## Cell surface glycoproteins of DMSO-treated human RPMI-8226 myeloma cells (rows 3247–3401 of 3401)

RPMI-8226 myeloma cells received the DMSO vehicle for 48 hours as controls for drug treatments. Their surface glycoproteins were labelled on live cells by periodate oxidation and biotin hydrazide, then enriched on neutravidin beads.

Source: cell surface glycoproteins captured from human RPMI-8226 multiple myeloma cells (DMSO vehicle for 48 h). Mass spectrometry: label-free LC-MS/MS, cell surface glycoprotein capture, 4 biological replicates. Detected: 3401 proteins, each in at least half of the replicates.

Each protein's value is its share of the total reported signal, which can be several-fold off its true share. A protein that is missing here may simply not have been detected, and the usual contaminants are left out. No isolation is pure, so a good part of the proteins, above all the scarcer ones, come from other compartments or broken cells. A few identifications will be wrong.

3247. FK506-binding protein 15 (FKBP15) [Q5T1M5]: 3.2 ppm, detected in 2 of 4, usual location: cytoplasm and cell projection
3248. Mitochondrial calcium uniporter regulator 1 (MCUR1) [Q96AQ8]: 3.2 ppm, detected in 2 of 4, usual location: mitochondrion
3249. Transmembrane prolyl 4-hydroxylase (P4HTM) [Q9NXG6]: 3.2 ppm, detected in 2 of 4, usual location: endoplasmic reticulum
3250. Mini-chromosome maintenance complex-binding protein (MCMBP) [Q9BTE3]: 3.2 ppm, detected in 2 of 4, usual location: nucleus
3251. Nuclear factor NF-kappa-B p105 subunit (NFKB1) [P19838]: 3.2 ppm, detected in 2 of 4, usual location: cytoplasm and nucleus
3252. Voltage-gated monoatomic cation channel TMEM109 (TMEM109) [Q9BVC6]: 3.1 ppm, detected in 2 of 4, usual location: nucleus and endoplasmic reticulum
3253. UV excision repair protein RAD23 homolog B (RAD23B) [P54727]: 3.1 ppm, detected in 2 of 4, usual location: nucleus and cytoplasm
3254. tRNA (guanine-N(7)-)-methyltransferase non-catalytic subunit WDR4 (WDR4) [P57081]: 3.1 ppm, detected in 2 of 4, usual location: nucleus and chromosome
3255. GPI alpha-1,4-mannosyltransferase I, catalytic subunit (PIGM) [Q9H3S5]: 3.1 ppm, detected in 2 of 4, usual location: endoplasmic reticulum
3256. SOSS complex subunit C (INIP) [Q9NRY2]: 3.1 ppm, detected in 2 of 4, usual location: nucleus
3257. Pre-mRNA-processing factor 17 (CDC40) [O60508]: 3.1 ppm, detected in 2 of 4, usual location: nucleus
3258. Set1/Ash2 histone methyltransferase complex subunit ASH2 (ASH2L) [Q9UBL3]: 3.1 ppm, detected in 2 of 4, usual location: nucleus
3259. Protein HGH1 homolog (HGH1) [Q9BTY7]: 3.1 ppm, detected in 2 of 4
3260. Mediator of RNA polymerase II transcription subunit 4 (MED4) [Q9NPJ6]: 3.1 ppm, detected in 2 of 4, usual location: nucleus
3261. Serine/threonine-protein kinase LMTK2 (LMTK2) [Q8IWU2]: 3.1 ppm, detected in 2 of 4, usual location: membrane
3262. GrpE protein homolog 1, mitochondrial (GRPEL1) [Q9HAV7]: 3 ppm, detected in 2 of 4, usual location: mitochondrion
3263. Solute carrier family 25 member 16 (SLC25A16) [P16260]: 3 ppm, detected in 2 of 4, usual location: mitochondrion
3264. Retrotransposon-derived protein PEG10 (PEG10) [Q86TG7]: 3 ppm, detected in 2 of 4, usual location: extracellular vesicle membrane and cytoplasm
3265. Transcriptional activator protein Pur-alpha (PURA) [Q00577]: 3 ppm, detected in 2 of 4, usual location: nucleus
3266. Transportin-2 (TNPO2) [O14787]: 3 ppm, detected in 2 of 4, usual location: cytoplasm and nucleus
3267. PAX-interacting protein 1 (PAXIP1) [Q6ZW49]: 3 ppm, detected in 2 of 4, usual location: nucleus and chromosome
3268. U6 snRNA-associated Sm-like protein LSm6 (LSM6) [P62312]: 3 ppm, detected in 2 of 4, usual location: cytoplasm and nucleus
3269. Pre-mRNA-splicing regulator WTAP (WTAP) [Q15007]: 3 ppm, detected in 2 of 4, usual location: nucleus and nucleoplasm
3270. Phosphatidylserine synthase 2 (PTDSS2) [Q9BVG9]: 3 ppm, detected in 2 of 4, usual location: endoplasmic reticulum
3271. Isocitrate dehydrogenase [NADP] cytoplasmic (IDH1) [O75874]: 3 ppm, detected in 3 of 4, usual location: cytoplasm and cytosol
3272. 1-phosphatidylinositol 4,5-bisphosphate phosphodiesterase gamma-2 (PLCG2) [P16885]: 3 ppm, detected in 2 of 4, usual location: membrane raft
3273. Serine/threonine-protein phosphatase 1 regulatory subunit 10 (PPP1R10) [Q96QC0]: 3 ppm, detected in 2 of 4, usual location: nucleus and chromosome
3274. PR domain zinc finger protein 10 (PRDM10) [Q9NQV6]: 3 ppm, detected in 2 of 4, usual location: nucleus
3275. Serine/threonine-protein phosphatase 4 regulatory subunit 2 (PPP4R2) [Q9NY27]: 2.9 ppm, detected in 2 of 4, usual location: cytoplasm and cytoskeleton
3276. Aspartyl aminopeptidase (DNPEP) [Q9ULA0]: 2.9 ppm, detected in 2 of 4, usual location: cytoplasm
3277. Kinesin-like protein KIF13B (KIF13B) [Q9NQT8]: 2.9 ppm, detected in 2 of 4, usual location: cytoplasm and cytoskeleton
3278. Glypican-6 (GPC6) [Q9Y625]: 2.9 ppm, detected in 2 of 4, usual location: cell membrane and secreted
3279. RNA-binding protein 12 (RBM12) [Q9NTZ6]: 2.9 ppm, detected in 2 of 4, usual location: nucleus
3280. Isobutyryl-CoA dehydrogenase, mitochondrial (ACAD8) [Q9UKU7]: 2.9 ppm, detected in 2 of 4, usual location: mitochondrion
3281. Nuclear envelope integral membrane protein 1 (NEMP1) [O14524]: 2.9 ppm, detected in 2 of 4, usual location: nucleus
3282. Vacuolar protein sorting-associated protein 33A (VPS33A) [Q96AX1]: 2.9 ppm, detected in 2 of 4, usual location: cytoplasmic vesicle and late endosome membrane
3283. Oxysterol-binding protein-related protein 11 (OSBPL11) [Q9BXB4]: 2.9 ppm, detected in 2 of 4, usual location: late endosome membrane and Golgi
3284. Dehydrogenase/reductase SDR family member 1 (DHRS1) [Q96LJ7]: 2.9 ppm, detected in 2 of 4, usual location: endoplasmic reticulum
3285. Phosphomevalonate kinase (PMVK) [Q15126]: 2.9 ppm, detected in 2 of 4, usual location: cytoplasm and cytosol
3286. Kinesin-like protein KIF14 (KIF14) [Q15058]: 2.8 ppm, detected in 2 of 4, usual location: nucleus and cytoplasm
3287. ATPase MORC2 (MORC2) [Q9Y6X9]: 2.8 ppm, detected in 2 of 4, usual location: nucleus and cytoplasm
3288. Low-density lipoprotein receptor-related protein 8 (LRP8) [Q14114]: 2.8 ppm, detected in 2 of 4, usual location: cell membrane and secreted
3289. Oxysterol-binding protein-related protein 3 (OSBPL3) [Q9H4L5]: 2.8 ppm, detected in 2 of 4, usual location: endoplasmic reticulum and cytoplasm
3290. Borealin (CDCA8) [Q53HL2]: 2.8 ppm, detected in 2 of 4, usual location: nucleus and nucleolus
3291. NLR family member X1 (NLRX1) [Q86UT6]: 2.8 ppm, detected in 2 of 4, usual location: mitochondrion
3292. Pyroglutamyl-peptidase 1 (PGPEP1) [Q9NXJ5]: 2.7 ppm, detected in 2 of 4, usual location: cytoplasm
3293. Tapasin-related protein (TAPBPL) [Q9BX59]: 2.7 ppm, detected in 2 of 4, usual location: cell membrane and endoplasmic reticulum
3294. Nuclear protein localization protein 4 homolog (NPLOC4) [Q8TAT6]: 2.7 ppm, detected in 2 of 4, usual location: cytoplasm and cytosol
3295. Mitogen-activated protein kinase 3 (MAPK3) [P27361]: 2.7 ppm, detected in 2 of 4, usual location: cytoplasm and nucleus
3296. ATPase family gene 2 protein homolog B (AFG2B) [Q9BVQ7]: 2.7 ppm, detected in 2 of 4, usual location: cytoplasm and cytoskeleton
3297. Tubulin alpha-1A chain (TUBA1A/TUBA3E) [Q71U36]: 2.7 ppm, detected in 2 of 4, usual location: cytoplasm and cytoskeleton
3298. Tether containing UBX domain for GLUT4 (ASPSCR1) [Q9BZE9]: 2.7 ppm, detected in 2 of 4, usual location: endomembrane system and endoplasmic reticulum
3299. 3-keto-steroid reductase/17-beta-hydroxysteroid dehydrogenase 7 (HSD17B7) [P56937]: 2.6 ppm, detected in 2 of 4, usual location: endoplasmic reticulum
3300. Zinc finger CCCH-type with G patch domain-containing protein (ZGPAT) [Q8N5A5]: 2.6 ppm, detected in 2 of 4, usual location: nucleus
3301. Protein transport protein Sec24A (SEC24A) [O95486]: 2.6 ppm, detected in 2 of 4, usual location: cytoplasmic vesicle and copii-coated vesicle membrane
3302. Glycoprotein-N-acetylgalactosamine 3-beta-galactosyltransferase 1 (C1GALT1) [Q9NS00]: 2.6 ppm, detected in 2 of 4, usual location: membrane
3303. E3 ubiquitin-protein ligase makorin-2 (MKRN2) [Q9H000]: 2.6 ppm, detected in 2 of 4, usual location: cytoplasm and nucleus
3304. Cytochrome c (CYCS) [P99999]: 2.6 ppm, detected in 2 of 4, usual location: mitochondrion
3305. Programmed cell death protein 7 (PDCD7) [Q8N8D1]: 2.6 ppm, detected in 2 of 4, usual location: nucleus
3306. Anaphase-promoting complex subunit 4 (ANAPC4) [Q9UJX5]: 2.6 ppm, detected in 2 of 4, usual location: nucleus
3307. Vacuolar protein sorting-associated protein 37B (VPS37B) [Q9H9H4]: 2.6 ppm, detected in 2 of 4, usual location: late endosome membrane
3308. Ubiquitin carboxyl-terminal hydrolase 15 (USP15) [Q9Y4E8]: 2.6 ppm, detected in 2 of 4, usual location: cytoplasm and nucleus
3309. Rap1 GTPase-GDP dissociation stimulator 1 (RAP1GDS1) [P52306]: 2.6 ppm, detected in 2 of 4, usual location: cytoplasm and cytosol
3310. Mitochondrial coenzyme A transporter SLC25A42 (SLC25A42) [Q86VD7]: 2.6 ppm, detected in 2 of 4, usual location: mitochondrion
3311. Rho guanine nucleotide exchange factor 7 (ARHGEF7) [Q14155]: 2.5 ppm, detected in 2 of 4, usual location: cell junction and focal adhesion
3312. Isopentenyl-diphosphate Delta-isomerase 1 (IDI1) [Q13907]: 2.5 ppm, detected in 2 of 4, usual location: peroxisome
3313. Tetraspanin-14 (TSPAN14) [Q8NG11]: 2.5 ppm, detected in 2 of 4, usual location: cell membrane
3314. Breakpoint cluster region protein (BCR) [P11274]: 2.5 ppm, detected in 2 of 4, usual location: postsynaptic density and cell projection
3315. Tetratricopeptide repeat protein 7A (TTC7A) [Q9ULT0]: 2.5 ppm, detected in 2 of 4, usual location: cytoplasm and cell membrane
3316. E3 ubiquitin-protein ligase NEDD4-like (NEDD4L) [Q96PU5]: 2.5 ppm, detected in 2 of 4, usual location: cytoplasm and Golgi
3317. Bis(5'-adenosyl)-triphosphatase ENPP4 (ENPP4) [Q9Y6X5]: 2.5 ppm, detected in 2 of 4, usual location: cell membrane
3318. Protein LSM14 homolog A (LSM14A) [Q8ND56]: 2.4 ppm, detected in 2 of 4, usual location: cytoplasm and p-body
3319. Armadillo repeat-containing X-linked protein 3 (ARMCX3) [Q9UH62]: 2.4 ppm, detected in 2 of 4, usual location: mitochondrion and cytoplasm
3320. ATP-dependent DNA helicase Q5 (RECQL5) [O94762]: 2.4 ppm, detected in 2 of 4, usual location: nucleus and nucleoplasm
3321. Selenoprotein F (SELENOF) [O60613]: 2.4 ppm, detected in 2 of 4, usual location: endoplasmic reticulum
3322. Calpain-2 catalytic subunit (CAPN2) [P17655]: 2.4 ppm, detected in 2 of 4, usual location: cytoplasm and cell membrane
3323. STING ER exit protein (STEEP1) [Q9H5V9]: 2.4 ppm, detected in 2 of 4, usual location: cytoplasm and endoplasmic reticulum
3324. Zinc finger protein 460 (ZNF460) [Q14592]: 2.4 ppm, detected in 2 of 4, usual location: nucleus
3325. Kinesin light chain 1 (KLC1) [Q07866]: 2.4 ppm, detected in 2 of 4, usual location: cell projection and growth cone
3326. WD repeat-containing protein 91 (WDR91) [A4D1P6]: 2.4 ppm, detected in 2 of 4, usual location: early endosome membrane and late endosome membrane
3327. F-box/WD repeat-containing protein 11 (FBXW11) [Q9UKB1]: 2.4 ppm, detected in 2 of 4, usual location: cytoplasm and nucleus
3328. Pre-mRNA-splicing factor CWC25 homolog (CWC25) [Q9NXE8]: 2.4 ppm, detected in 2 of 4, usual location: nucleus
3329. CMP-sialic acid transporter (SLC35A1) [P78382]: 2.4 ppm, detected in 2 of 4, usual location: Golgi
3330. Casein kinase I isoform epsilon (CSNK1E) [P49674]: 2.4 ppm, detected in 2 of 4, usual location: cytoplasm and nucleus
3331. Kanadaptin (SLC4A1AP) [Q9BWU0]: 2.3 ppm, detected in 2 of 4, usual location: nucleus and cytoplasm
3332. Helicase-like transcription factor (HLTF) [Q14527]: 2.3 ppm, detected in 2 of 4, usual location: cytoplasm and nucleus
3333. Chromatin assembly factor 1 subunit B (CHAF1B) [Q13112]: 2.3 ppm, detected in 2 of 4, usual location: nucleus and cytoplasm
3334. Aflatoxin B1 aldehyde reductase member 2 (AKR7A2) [O43488]: 2.3 ppm, detected in 2 of 4, usual location: mitochondrion and Golgi
3335. Nuclear valosin-containing protein-like (NVL) [O15381]: 2.3 ppm, detected in 2 of 4, usual location: nucleus and nucleoplasm
3336. Echinoderm microtubule-associated protein-like 3 (EML3) [Q32P44]: 2.3 ppm, detected in 2 of 4, usual location: cytoplasm and cytoskeleton
3337. Protein Wiz (WIZ) [O95785]: 2.3 ppm, detected in 2 of 4, usual location: nucleus
3338. Pyridoxal kinase (PDXK) [O00764]: 2.2 ppm, detected in 2 of 4, usual location: cytoplasm and cytosol
3339. 182 kDa tankyrase-1-binding protein (TNKS1BP1) [Q9C0C2]: 2.2 ppm, detected in 2 of 4, usual location: nucleus and cytoplasm
3340. Elongator complex protein 2 (ELP2) [Q6IA86]: 2.2 ppm, detected in 3 of 4, usual location: cytoplasm and nucleus
3341. Rac GTPase-activating protein 1 (RACGAP1) [Q9H0H5]: 2.2 ppm, detected in 2 of 4, usual location: nucleus and cytoplasm
3342. Golgin subfamily A member 7 (GOLGA7) [Q7Z5G4]: 2.1 ppm, detected in 2 of 4, usual location: Golgi
3343. Formylglycine-generating enzyme (SUMF1) [Q8NBK3]: 2.1 ppm, detected in 2 of 4, usual location: endoplasmic reticulum
3344. Peptidyl-prolyl cis-trans isomerase-like 4 (PPIL4) [Q8WUA2]: 2.1 ppm, detected in 2 of 4, usual location: nucleus
3345. Protein unc-13 homolog B (UNC13B) [O14795]: 2.1 ppm, detected in 2 of 4, usual location: cytoplasm and membrane
3346. Spermatogenesis-associated serine-rich protein 2 (SPATS2) [Q86XZ4]: 2.1 ppm, detected in 2 of 4, usual location: cytoplasm
3347. GA-binding protein alpha chain (GABPA) [Q06546]: 2.1 ppm, detected in 2 of 4, usual location: nucleus
3348. Cleavage stimulation factor subunit 3 (CSTF3) [Q12996]: 2 ppm, detected in 2 of 4, usual location: nucleus
3349. Voltage-gated potassium channel subunit beta-2 (KCNAB2) [Q13303]: 2 ppm, detected in 2 of 4, usual location: cytoplasm and membrane
3350. Nucleoporin NUP42 (NUP42) [O15504]: 2 ppm, detected in 2 of 4, usual location: nucleus and nuclear pore complex
3351. GPI alpha-1,2-mannosyltransferase 3 (PIGB) [Q92521]: 2 ppm, detected in 2 of 4, usual location: endoplasmic reticulum
3352. Dystrobrevin alpha (DTNA/DTNB) [Q9Y4J8]: 2 ppm, detected in 2 of 4, usual location: cytoplasm and synapse
3353. Rap guanine nucleotide exchange factor 6 (RAPGEF6) [Q8TEU7]: 2 ppm, detected in 2 of 4, usual location: cytoplasm and cell membrane
3354. Ubiquitin carboxyl-terminal hydrolase 14 (USP14) [P54578]: 1.9 ppm, detected in 2 of 4, usual location: cytoplasm and cell membrane
3355. SPRY domain-containing protein 4 (SPRYD4) [Q8WW59]: 1.9 ppm, detected in 2 of 4
3356. Beta-1,3-N-acetylglucosaminyltransferase manic fringe (MFNG) [O00587]: 1.9 ppm, detected in 2 of 4, usual location: Golgi
3357. Amyloid beta A4 precursor protein-binding family B member 1-interacting protein (APBB1IP) [Q7Z5R6]: 1.9 ppm, detected in 2 of 4, usual location: cell membrane and cell projection
3358. Cytosolic acyl coenzyme A thioester hydrolase (ACOT7) [O00154]: 1.9 ppm, detected in 2 of 4, usual location: cytoplasm and cytosol
3359. NAD-dependent protein deacetylase sirtuin-3, mitochondrial (SIRT3) [Q9NTG7]: 1.9 ppm, detected in 2 of 4, usual location: mitochondrion
3360. Nucleolar and spindle-associated protein 1 (NUSAP1) [Q9BXS6]: 1.9 ppm, detected in 2 of 4, usual location: cytoplasm and nucleus
3361. Interferon regulatory factor 5 (IRF5) [Q13568]: 1.9 ppm, detected in 2 of 4, usual location: cytoplasm and nucleus
3362. Sialic acid-binding Ig-like lectin 9 (SIGLEC9) [Q9Y336]: 1.8 ppm, detected in 2 of 4, usual location: membrane
3363. Chromobox protein homolog 6 (CBX6) [O95503]: 1.8 ppm, detected in 2 of 4, usual location: nucleus and chromosome
3364. Inositol polyphosphate 5-phosphatase K (INPP5K) [Q9BT40]: 1.8 ppm, detected in 2 of 4, usual location: endoplasmic reticulum and cytoplasm
3365. Schlafen family member 5 (SLFN5) [Q08AF3]: 1.8 ppm, detected in 2 of 4
3366. Histone PARylation factor 1 (HPF1) [Q9NWY4]: 1.8 ppm, detected in 2 of 4, usual location: chromosome and nucleus
3367. BMP-2-inducible protein kinase (BMP2K) [Q9NSY1]: 1.7 ppm, detected in 2 of 4, usual location: nucleus
3368. Succinate dehydrogenase cytochrome b560 subunit, mitochondrial (SDHC) [Q99643]: 1.7 ppm, detected in 2 of 4, usual location: mitochondrion
3369. Threonine--tRNA ligase 2, cytoplasmic (TARS3) [A2RTX5]: 1.7 ppm, detected in 2 of 4, usual location: cytoplasm and nucleus
3370. Large ribosomal subunit protein mL40 (MRPL40) [Q9NQ50]: 1.7 ppm, detected in 2 of 4, usual location: mitochondrion
3371. Ankyrin repeat domain-containing protein 13A (ANKRD13A) [Q8IZ07]: 1.7 ppm, detected in 2 of 4, usual location: cell membrane and late endosome
3372. Ubiquitin carboxyl-terminal hydrolase 28 (USP28) [Q96RU2]: 1.7 ppm, detected in 2 of 4, usual location: nucleus and nucleoplasm
3373. Natural resistance-associated macrophage protein 2 (SLC11A2) [P49281]: 1.7 ppm, detected in 2 of 4, usual location: early endosome membrane and apical cell membrane
3374. Serine--tRNA ligase, cytoplasmic (SARS1) [P49591]: 1.6 ppm, detected in 2 of 4, usual location: cytoplasm and nucleus
3375. Peflin (PEF1) [Q9UBV8]: 1.6 ppm, detected in 2 of 4, usual location: cytoplasm and endoplasmic reticulum
3376. ER lumen protein-retaining receptor 2 (KDELR2) [P33947]: 1.5 ppm, detected in 3 of 4, usual location: endoplasmic reticulum and Golgi
3377. Negative elongation factor C/D (NELFCD) [Q8IXH7]: 1.5 ppm, detected in 2 of 4, usual location: nucleus
3378. Integrator complex assembly factor BRAT1 (BRAT1) [Q6PJG6]: 1.5 ppm, detected in 2 of 4, usual location: nucleus and cytoplasm
3379. COP9 signalosome complex subunit 7b (COPS7B) [Q9H9Q2]: 1.5 ppm, detected in 2 of 4, usual location: cytoplasm and nucleus
3380. Lysosomal Pro-X carboxypeptidase (PRCP) [P42785]: 1.5 ppm, detected in 2 of 4, usual location: lysosome
3381. Thrombospondin-4 (THBS4) [P35443]: 1.5 ppm, detected in 2 of 4, usual location: endoplasmic reticulum and sarcoplasmic reticulum
3382. MAX gene-associated protein (MGA) [Q8IWI9]: 1.5 ppm, detected in 2 of 4, usual location: nucleus
3383. Neurotensin receptor type 1 (NTSR1) [P30989]: 1.4 ppm, detected in 2 of 4, usual location: cell membrane and membrane raft
3384. ADP-ribosylation factor GTPase-activating protein 1 (ARFGAP1) [Q8N6T3]: 1.4 ppm, detected in 2 of 4, usual location: cytoplasm and Golgi
3385. Peroxisome biogenesis factor 10 (PEX10) [O60683]: 1.4 ppm, detected in 2 of 4, usual location: peroxisome
3386. Huntingtin (HTT) [P42858]: 1.4 ppm, detected in 2 of 4, usual location: cytoplasm and nucleus
3387. Protein ENL (MLLT1) [Q03111]: 1.4 ppm, detected in 2 of 4, usual location: nucleus
3388. Tyrosyl-DNA phosphodiesterase 2 (TDP2) [O95551]: 1.4 ppm, detected in 2 of 4, usual location: nucleus and pml body
3389. Nuclease EXOG, mitochondrial (EXOG) [Q9Y2C4]: 1.2 ppm, detected in 2 of 4, usual location: mitochondrion
3390. Arginine/serine-rich coiled-coil protein 2 (RSRC2) [Q7L4I2]: 1.2 ppm, detected in 2 of 4
3391. F-box/LRR-repeat protein 12 (FBXL12) [Q9NXK8]: 1.2 ppm, detected in 2 of 4
3392. Cytoplasmic polyadenylation element-binding protein 4 (CPEB4) [Q17RY0]: 1.2 ppm, detected in 2 of 4, usual location: cytoplasm and cell projection
3393. Dol-P-Glc:Glc(2)Man(9)GlcNAc(2)-PP-Dol alpha-1,2-glucosyltransferase (ALG10B/ALG10) [Q5I7T1]: 1.1 ppm, detected in 2 of 4, usual location: endoplasmic reticulum
3394. Syntaxin-18 (STX18) [Q9P2W9]: 1.1 ppm, detected in 2 of 4, usual location: endoplasmic reticulum and Golgi
3395. Interferon regulatory factor 2-binding protein 1 (IRF2BP1) [Q8IU81]: 1.1 ppm, detected in 2 of 4, usual location: nucleus
3396. Clusterin (CLU) [P10909]: 1.1 ppm, detected in 2 of 4, usual location: secreted and cytoplasm
3397. Lysophosphatidic acid phosphatase type 6 (ACP6) [Q9NPH0]: 1 ppm, detected in 2 of 4, usual location: mitochondrion
3398. Spliceosome RNA helicase DDX39B (DDX39B) [Q13838]: 0.99 ppm, detected in 2 of 4, usual location: nucleus and cytoplasm
3399. Omega-amidase NIT2 (NIT2) [Q9NQR4]: 0.9 ppm, detected in 2 of 4, usual location: cytoplasm
3400. Leucine-rich repeat-containing protein 14 (LRRC14) [Q15048]: 0.87 ppm, detected in 2 of 4, usual location: cytoplasm
3401. Xylosyltransferase 2 (XYLT2) [Q9H1B5]: 0.83 ppm, detected in 2 of 4, usual location: Golgi and secreted